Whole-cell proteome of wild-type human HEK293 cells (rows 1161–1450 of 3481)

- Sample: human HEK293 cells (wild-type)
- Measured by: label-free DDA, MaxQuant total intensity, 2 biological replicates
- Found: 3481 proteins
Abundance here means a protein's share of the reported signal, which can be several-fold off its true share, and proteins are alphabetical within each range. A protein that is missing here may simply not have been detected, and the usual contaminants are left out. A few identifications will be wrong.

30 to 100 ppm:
ATP-binding cassette sub-family F member 2 (ABCF2) [Q9UG63]; 3-ketoacyl-CoA thiolase, mitochondrial (ACAA2) [P42765]; Fatty acid CoA ligase Acsl3 (ACSL3) [O95573]; Acireductone dioxygenase (ADI1) [Q9BV57]; Proteasomal ubiquitin receptor ADRM1 (ADRM1) [Q16186]; Protein argonaute-1 (AGO1/AGO2/AGO3) [Q9UL18]; Alkyldihydroxyacetonephosphate synthase, peroxisomal (AGPS) [O00116]; S-adenosylhomocysteine hydrolase-like protein 1 (AHCYL1) [O43865]; Adenylate kinase 4, mitochondrial (AK4) [P27144]; Aldo-keto reductase family 1 member A1 (AKR1A1) [P14550]; Aflatoxin B1 aldehyde reductase member 2 (AKR7A2) [O43488]; AP-1 complex subunit mu-1 (AP1M1) [Q9BXS5]; AP-2 complex subunit beta (AP2B1) [P63010]; Acylamino-acid-releasing enzyme (APEH) [P13798]; Methylthioribulose-1-phosphate dehydratase (APIP) [Q96GX9]; ADP-ribosylation factor 4 (ARF4) [P18085]; ADP-ribosylation factor 5 (ARF5) [P84085]; ADP-ribosylation factor GTPase-activating protein 2 (ARFGAP2) [Q8N6H7]; ADP-ribosylation factor-like protein 1 (ARL1) [P40616]; Damage-control phosphatase ARMT1 (ARMT1) [Q9H993]; Activating signal cointegrator 1 complex subunit 3 (ASCC3) [Q8N3C0]; Asparagine synthetase [glutamine-hydrolyzing] (ASNS) [P08243]; Plasma membrane calcium-transporting ATPase 1 (ATP2B1) [P20020]; ATP synthase F(0) complex subunit f, mitochondrial (ATP5MF) [P56134]; ATP synthase F(0) complex subunit g, mitochondrial (ATP5MG) [O75964]; V-type proton ATPase subunit E 1 (ATP6V1E1/ATP6V1E2) [P36543]; V-type proton ATPase subunit G 1 (ATP6V1G1) [O75348]; Ataxin-2-like protein (ATXN2L) [Q8WWM7].
Apoptosis regulator BAX (BAX) [Q07812]; Biliverdin reductase A (BLVRA) [P53004]; Ribosome biogenesis protein BOP1 (BOP1) [Q14137]; Bromodomain-containing protein 2 (BRD2) [P25440]; Cell adhesion molecule 1 (CADM1) [Q9BY67]; Caldesmon (CALD1) [Q05682]; F-actin-capping protein subunit alpha-2 (CAPZA2) [P47755]; Peripheral plasma membrane protein CASK (CASK) [O14936]; Coiled-coil domain-containing protein 171 (CCDC171) [Q6TFL3]; Coiled-coil domain-containing protein 6 (CCDC6) [Q16204]; CD59 glycoprotein (CD59) [P13987]; Cyclin-dependent kinase 2 (CDK2) [P24941]; Cysteine dioxygenase type 1 (CDO1) [Q16878]; CUGBP Elav-like family member 1 (CELF1) [Q92879]; Charged multivesicular body protein 1a (CHMP1A) [Q9HD42]; Chromatin target of PRMT1 protein (CHTOP) [Q9Y3Y2]; CDGSH iron-sulfur domain-containing protein 1 (CISD1) [Q9NZ45]; Cap-specific mRNA (nucleoside-2'-O-)-methyltransferase 1 (CMTR1) [Q8N1G2]; COMM domain-containing protein 9 (COMMD9) [Q9P000]; Coatomer subunit gamma-2 (COPG2) [Q9UBF2]; COP9 signalosome complex subunit 5 (COPS5) [Q92905]; Cytochrome c oxidase copper chaperone (COX17) [Q14061]; Oxygen-dependent coproporphyrinogen-III oxidase, mitochondrial (CPOX) [P36551]; Serine/threonine-protein phosphatase CPPED1 (CPPED1) [Q9BRF8]; Cleavage and polyadenylation specificity factor subunit 3 (CPSF3) [Q9UKF6]; Probable serine carboxypeptidase CPVL (CPVL) [Q9H3G5]; Rootletin (CROCC) [Q5TZA2]; Tyrosine-protein kinase CSK (CSK) [P41240].
Casein kinase II subunit alpha' (CSNK2A2) [P19784]; Beta-catenin-like protein 1 (CTNNBL1) [Q8WYA6]; Cathepsin Z (CTSZ) [Q9UBR2]; Cullin-1 (CUL1) [Q13616]; Cullin-3 (CUL3) [Q13618]; Protein CutA (CUTA) [O60888]; CYFIP-related Rac1 interactor B (CYRIB) [Q9NUQ9]; N(G),N(G)-dimethylarginine dimethylaminohydrolase 1 (DDAH1) [O94760]; ATP-dependent RNA helicase DDX39A (DDX39A) [O00148]; DNA fragmentation factor subunit alpha (DFFA) [O00273]; 7-dehydrocholesterol reductase (DHCR7) [Q9UBM7]; Pre-mRNA-splicing factor ATP-dependent RNA helicase DHX16 (DHX16) [O60231]; ATP-dependent RNA helicase DHX30 (DHX30) [Q7L2E3]; Dynein axonemal assembly factor 5 (DNAAF5) [Q86Y56]; DnaJ homolog subfamily A member 3, mitochondrial (DNAJA3) [Q96EY1]; Dihydropyrimidinase-related protein 3 (DPYSL3) [Q14195]; Protein Dr1 (DR1) [Q01658]; D-aminoacyl-tRNA deacylase 1 (DTD1) [Q8TEA8]; Dynein light chain 2, cytoplasmic (DYNLL2) [Q96FJ2]; Delta(3,5)-Delta(2,4)-dienoyl-CoA isomerase, mitochondrial (ECH1) [Q13011]; Enoyl-CoA delta isomerase 2 (ECI2) [O75521]; Early endosome antigen 1 (EEA1) [Q15075]; Elongation factor 1-alpha 2 (EEF1A2) [Q05639]; Eukaryotic translation elongation factor 1 epsilon-1 (EEF1E1) [O43324]; EH domain-containing protein 4 (EHD4) [Q9H223]; Eukaryotic translation initiation factor 4E (EIF4E) [P06730]; Zinc phosphodiesterase ELAC protein 2 (ELAC2) [Q9BQ52]; Elongator complex protein 1 (ELP1) [O95163].
Echinoderm microtubule-associated protein-like 4 (EML4) [Q9HC35]; Histone acetyltransferase p300 (EP300/CREBBP) [Q09472]; Epidermal growth factor receptor substrate 15-like 1 (EPS15L1) [Q9UBC2]; ERO1-like protein alpha (ERO1A) [Q96HE7]; Acyl-CoA 6-desaturase (FADS2) [O95864]; FAS-associated factor 2 (FAF2) [Q96CS3]; Peptidyl-prolyl cis-trans isomerase FKBP2 (FKBP2) [P26885]; Peptidyl-prolyl cis-trans isomerase FKBP8 (FKBP8) [Q14318]; Galactokinase (GALK1) [P51570]; H/ACA ribonucleoprotein complex subunit 1 (GAR1) [Q9NY12]; Golgi-specific brefeldin A-resistance guanine nucleotide exchange factor 1 (GBF1) [Q92538]; Glycine cleavage system H protein, mitochondrial (GCSH) [P23434]; ATPase GET3 (GET3) [O43681]; Glyoxalase domain-containing protein 4 (GLOD4) [Q9HC38]; Guanine nucleotide-binding protein G(s) subunit alpha isoforms short (GNAS) [P63092]; Guanine nucleotide-binding protein-like 3 (GNL3) [Q9BVP2]; Glutathione S-transferase Mu 3 (GSTM3) [P21266]; Histone H1.4 (H1-4) [P10412]; Histone H2B type 2-E (H2BC21/H2BC3/H2BC17/…) [Q16778]; 5'-deoxynucleotidase HDDC2 (HDDC2) [Q7Z4H3]; Beta-hexosaminidase subunit beta (HEXB) [P07686]; 3-hydroxyisobutyrate dehydrogenase, mitochondrial (HIBADH) [P31937]; High mobility group protein HMGI-C (HMGA2) [P52926]; Heterochromatin protein 1-binding protein 3 (HP1BP3) [Q5SSJ5]; Heat shock factor-binding protein 1 (HSBP1) [O75506]; Hsp70-binding protein 1 (HSPBP1) [Q9NZL4]; 17S U2 SnRNP complex component HTATSF1 (HTATSF1) [O43719]; Isoleucine--tRNA ligase, mitochondrial (IARS2) [Q9NSE4].
Intraflagellar transport protein 25 homolog (IFT25) [Q9Y547]; Insulin-like growth factor 2 mRNA-binding protein 2 (IGF2BP2) [Q9Y6M1]; Isochorismatase domain-containing protein 1 (ISOC1) [Q96CN7]; Inosine triphosphate pyrophosphatase (ITPA) [Q9BY32]; Katanin p60 ATPase-containing subunit A-like 2 (KATNAL2) [Q8IYT4]; Galectin-3 (LGALS3) [P17931]; Lon protease homolog, mitochondrial (LONP1) [P36776]; Protein LSM14 homolog A (LSM14A) [Q8ND56]; U6 snRNA-associated Sm-like protein LSm3 (LSM3) [P62310]; U6 snRNA-associated Sm-like protein LSm4 (LSM4) [Q9Y4Z0]; U6 snRNA-associated Sm-like protein LSm8 (LSM8) [O95777]; Cation-dependent mannose-6-phosphate receptor (M6PR) [P20645]; Microtubule-actin cross-linking factor 1, isoforms 1/2/3/4/5 (MACF1) [Q9UPN3]; ADP-ribose glycohydrolase MACROD1 (MACROD1) [Q9BQ69]; Dual specificity mitogen-activated protein kinase kinase 2 (MAP2K2) [P36507]; Methylcrotonoyl-CoA carboxylase beta chain, mitochondrial (MCCC2) [Q9HCC0]; Mini-chromosome maintenance complex-binding protein (MCMBP) [Q9BTE3]; Mediator of DNA damage checkpoint protein 1 (MDC1) [Q14676]; Midkine (MDK) [P21741]; Midasin (MDN1) [Q9NU22]; Large ribosomal subunit protein uL4m (MRPL4) [Q9BYD3]; Cytochrome c oxidase subunit 1 (MT-CO1) [P00395]; Metallothionein-1X (MT1X/MT2A/MT1G/…) [P80297]; S-methyl-5'-thioadenosine phosphorylase (MTAP) [Q13126]; Poly(A) RNA polymerase, mitochondrial (MTPAP) [Q9NVV4]; Myosin-14 (MYH14) [Q7Z406]; Unconventional myosin-VI (MYO6) [Q9UM54]; NEDD8-activating enzyme E1 regulatory subunit (NAE1) [Q13564].
Condensin complex subunit 3 (NCAPG) [Q9BPX3]; Nck-associated protein 1 (NCKAP1) [Q9Y2A7]; Nuclear receptor coactivator 5 (NCOA5) [Q9HCD5]; Acyl carrier protein, mitochondrial (NDUFAB1) [O14561]; NADH dehydrogenase [ubiquinone] 1 beta subcomplex subunit 10 (NDUFB10) [O96000]; NADH dehydrogenase [ubiquinone] iron-sulfur protein 2, mitochondrial (NDUFS2) [O75306]; MKI67 FHA domain-interacting nucleolar phosphoprotein (NIFK) [Q9BYG3]; Protein NipSnap homolog 1 (NIPSNAP1) [Q9BPW8]; Nucleolar and coiled-body phosphoprotein 1 (NOLC1) [Q14978]; BOS complex subunit NOMO3 (NOMO3/NOMO1/NOMO2) [P69849]; Nuclear protein localization protein 4 homolog (NPLOC4) [Q8TAT6]; Nardilysin (NRDC) [O43847]; NudC domain-containing protein 2 (NUDCD2) [Q8WVJ2]; Nuclear pore complex protein Nup107 (NUP107) [P57740]; Nucleoporin Nup43 (NUP43) [Q8NFH3]; Nuclear pore complex protein Nup50 (NUP50) [Q9UKX7]; Nuclear pore complex protein Nup85 (NUP85) [Q9BW27]; 2-oxoglutarate dehydrogenase complex component E1 (OGDH) [Q02218]; Oxysterol-binding protein 1 (OSBP) [P22059]; Serine/threonine-protein kinase OSR1 (OXSR1) [O95747]; Protein kinase C and casein kinase substrate in neurons protein 2 (PACSIN2) [Q9UNF0]; Platelet-activating factor acetylhydrolase IB subunit beta (PAFAH1B1) [P43034]; Platelet-activating factor acetylhydrolase IB subunit alpha2 (PAFAH1B2) [P68402]; Platelet-activating factor acetylhydrolase IB subunit alpha1 (PAFAH1B3) [Q15102]; Protein PBDC1 (PBDC1) [Q9BVG4]; Pterin-4-alpha-carbinolamine dehydratase (PCBD1) [P61457]; Pericentriolar material 1 protein (PCM1) [Q15154]; Pyridoxal-dependent decarboxylase domain-containing protein 1 (PDXDC1) [Q6P996].
Pescadillo homolog (PES1) [O00541]; Prefoldin subunit 2 (PFDN2) [Q9UHV9]; Profilin-2 (PFN2) [P35080]; Serine/threonine-protein phosphatase PGAM5, mitochondrial (PGAM5) [Q96HS1]; Phosphopentomutase (PGM2) [Q96G03]; PHD finger-like domain-containing protein 5A (PHF5A) [Q7RTV0]; Phosphatidylinositol-binding clathrin assembly protein (PICALM) [Q13492]; Phosphatidylinositol transfer protein alpha isoform (PITPNA) [Q00169]; Presequence protease, mitochondrial (PITRM1) [Q5JRX3]; Pleiotropic regulator 1 (PLRG1) [O43660]; Xaa-Arg dipeptidase (PM20D2) [Q8IYS1]; DNA polymerase delta catalytic subunit (POLD1) [P28340]; DNA-directed RNA polymerases I and III subunit RPAC1 (POLR1C) [O15160]; DNA-directed RNA polymerases I, II, and III subunit RPABC3 (POLR2H) [P52434]; Peptidyl-prolyl cis-trans isomerase D (PPID) [Q08752]; Serine/threonine-protein phosphatase PP1-gamma catalytic subunit (PPP1CC) [P36873]; Protein phosphatase 1 regulatory subunit 7 (PPP1R7) [Q15435]; Serine/threonine-protein phosphatase 2A 56 kDa regulatory subunit delta isoform (PPP2R5D) [Q14738]; Serine/threonine-protein phosphatase 6 catalytic subunit (PPP6C) [O00743]; cAMP-dependent protein kinase catalytic subunit alpha (PRKACA/PRKACB) [P17612]; Protein arginine N-methyltransferase 3 (PRMT3) [O60678]; U4/U6 small nuclear ribonucleoprotein Prp31 (PRPF31) [Q8WWY3]; Pre-mRNA-processing factor 40 homolog A (PRPF40A) [O75400]; Protein PRRC2A (PRRC2A) [P48634]; Proteasome subunit beta type-2 (PSMB2) [P49721]; Proteasome activator complex subunit 2 (PSME2) [Q9UL46]; Proteasome inhibitor PI31 subunit (PSMF1) [Q92530]; Pyrroline-5-carboxylate reductase 2 (PYCR2) [Q96C36].
Partner of Y14 and mago (PYM1) [Q9BRP8]; KH domain-containing RNA-binding protein QKI (QKI) [Q96PU8]; Ras-related protein Rab-10 (RAB10) [P61026]; Rab-like protein 6 (RABL6) [Q3YEC7]; Ras-related protein Ral-A (RALA) [P11233]; Ribonucleoprotein PTB-binding 1 (RAVER1) [Q8IY67]; RNA-binding protein 10 (RBM10) [P98175]; Transcription factor p65 (RELA) [Q04206]; Replication factor C subunit 2 (RFC2) [P35250]; Replication factor C subunit 4 (RFC4) [P35249]; Ribosomal protein uL30-like (RPL7L1) [Q6DKI1]; Regulation of nuclear pre-mRNA domain-containing protein 1B (RPRD1B) [Q9NQG5]; Small ribosomal subunit protein uS14 (RPS29) [P62273]; RRP12-like protein (RRP12) [Q5JTH9]; Reticulon-4 (RTN4) [Q9NQC3]; Histone deacetylase complex subunit SAP18 (SAP18) [O00422]; U4/U6.U5 tri-snRNP-associated protein 1 (SART1) [O43290]; Spliceosome associated factor 3, U4/U6 recycling protein (SART3) [Q15020]; Lysosome membrane protein 2 (SCARB2) [Q14108]; Secernin-1 (SCRN1) [Q12765]; Succinate dehydrogenase [ubiquinone] iron-sulfur subunit, mitochondrial (SDHB) [P21912]; Signal peptidase complex catalytic subunit SEC11A (SEC11A) [P67812]; Protein transport protein Sec16A (SEC16A) [O15027]; Vesicle-trafficking protein SEC22b (SEC22B) [O75396]; Protein transport protein Sec23A (SEC23A) [Q15436]; Protein transport protein Sec24C (SEC24C) [P53992]; Protein transport protein Sec31A (SEC31A) [O94979]; Protein transport protein Sec61 subunit beta (SEC61B) [P60468].
Translocation protein SEC63 homolog (SEC63) [Q9UGP8]; Splicing factor 3B subunit 4 (SF3B4) [Q15427]; Splicing factor 3B subunit 5 (SF3B5) [Q9BWJ5]; Splicing factor 3B subunit 6 (SF3B6) [Q9Y3B4]; SH3 domain-binding glutamic acid-rich-like protein 3 (SH3BGRL3) [Q9H299]; SRA stem-loop-interacting RNA-binding protein, mitochondrial (SLIRP) [Q9GZT3]; Slit homolog 2 protein (SLIT2) [O94813]; SWI/SNF complex subunit SMARCC1 (SMARCC1) [Q92922]; Survival of motor neuron-related-splicing factor 30 (SMNDC1) [O75940]; SNW domain-containing protein 1 (SNW1) [Q13573]; Sorting nexin-12 (SNX12) [Q9UMY4]; Sorbitol dehydrogenase (SORD) [Q00796]; Kinetochore protein Spc24 (SPC24) [Q8NBT2]; Signal peptidase complex subunit 2 (SPCS2) [Q15005]; Sorcin (SRI) [P30626]; Signal recognition particle subunit SRP72 (SRP72) [O76094]; SRSF protein kinase 1 (SRPK1) [Q96SB4]; Signal recognition particle receptor subunit beta (SRPRB) [Q9Y5M8]; Serine/arginine repetitive matrix protein 1 (SRRM1) [Q8IYB3]; Serine/arginine-rich splicing factor 11 (SRSF11) [Q05519]; Translocon-associated protein subunit alpha (SSR1) [P43307]; Signal transducer and activator of transcription 1-alpha/beta (STAT1) [P42224]; Spermatid perinuclear RNA-binding protein (STRBP) [Q96SI9]; Protein SGT1 homolog (SUGT1) [Q9Y2Z0]; Sulfotransferase 1A1 (SULT1A1) [P50225]; Surfeit locus protein 4 (SURF4) [O15260]; Tubulin-specific chaperone E (TBCE) [Q15813]; THO complex subunit 2 (THOC2) [Q8NI27].
TIP41-like protein (TIPRL) [O75663]; Transmembrane 9 superfamily member 2 (TM9SF2) [Q99805]; Transmembrane 9 superfamily member 3 (TM9SF3) [Q9HD45]; Transmembrane emp24 domain-containing protein 9 (TMED9) [Q9BVK6]; 182 kDa tankyrase-1-binding protein (TNKS1BP1) [Q9C0C2]; Mitochondrial import receptor subunit TOM5 homolog (TOMM5) [Q8N4H5]; Mitochondrial import receptor subunit TOM7 homolog (TOMM7) [Q9P0U1]; DNA topoisomerase 2-beta (TOP2B) [Q02880]; Tumor protein D52 (TPD52) [P55327]; E3 ubiquitin/ISG15 ligase TRIM25 (TRIM25) [Q14258]; tRNA methyltransferase 10 homolog C (TRMT10C) [Q7L0Y3]; Elongation factor Ts, mitochondrial (TSFM) [P43897]; Tetratricopeptide repeat protein 1 (TTC1) [Q99614]; Twinfilin-1 (TWF1) [Q12792]; Thioredoxin domain-containing protein 12 (TXNDC12) [O95881]; Thioredoxin domain-containing protein 17 (TXNDC17) [Q9BRA2]; NEDD8-activating enzyme E1 catalytic subunit (UBA3) [Q8TBC4]; (E3-independent) E2 ubiquitin-conjugating enzyme (UBE2O) [Q9C0C9]; Ubiquilin-2 (UBQLN2) [Q9UHD9]; E3 ubiquitin-protein ligase UBR4 (UBR4) [Q5T4S7]; Ubiquitin carboxyl-terminal hydrolase isozyme L3 (UCHL3) [P15374]; Ubiquitin carboxyl-terminal hydrolase isozyme L5 (UCHL5) [Q9Y5K5]; UDP-glucose 6-dehydrogenase (UGDH) [O60701]; UTP--glucose-1-phosphate uridylyltransferase (UGP2) [Q16851]; E3 ubiquitin-protein ligase UHRF1 (UHRF1) [Q96T88]; Protein unc-45 homolog A (UNC45A) [Q9H3U1]; Cytochrome b-c1 complex subunit Rieske, mitochondrial (UQCRFS1) [P47985]; General vesicular transport factor p115 (USO1) [O60763].
Ubiquitin carboxyl-terminal hydrolase 39 (USP39) [Q53GS9]; Vesicle-associated membrane protein 3 (VAMP3) [Q15836]; Non-selective voltage-gated ion channel VDAC3 (VDAC3) [Q9Y277]; Serine/threonine-protein kinase VRK1 (VRK1) [Q99986]; Vacuolar protein sorting-associated protein VTA1 homolog (VTA1) [Q9NP79]; Xaa-Pro aminopeptidase 1 (XPNPEP1) [Q9NQW7]; Exportin-6 (XPO6) [Q96QU8]; YTH domain-containing family protein 2 (YTHDF2) [Q9Y5A9]; Zinc finger RNA-binding protein (ZFR) [Q96KR1]; Zinc finger Ran-binding domain-containing protein 2 (ZRANB2) [O95218].